apoa4b.2, Apolipoprotein A-IV b, tandem duplicate 2 in Danio rerio

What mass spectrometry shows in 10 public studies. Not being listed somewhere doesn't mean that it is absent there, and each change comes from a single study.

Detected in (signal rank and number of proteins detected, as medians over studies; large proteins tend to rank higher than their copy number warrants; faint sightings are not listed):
- eye | no. 130 of 2700 (1 study)
- sperm | no. 180 of 4700 (1 study)
- atrium | no. 450 of 5300 (1 study)
- gastrointestinal tract | no. 380 of 1700 (1 study)
- ventricle | no. 690 of 5000 (1 study)
- heart | no. 450 of 1200 (1 study)
- heart atrium | no. 470 of 830 (1 study)
- larval trunk | no. 2000 of 5700 (1 study)
- embryo | no. 2600 of 3800 (3 studies, 630 to 5100)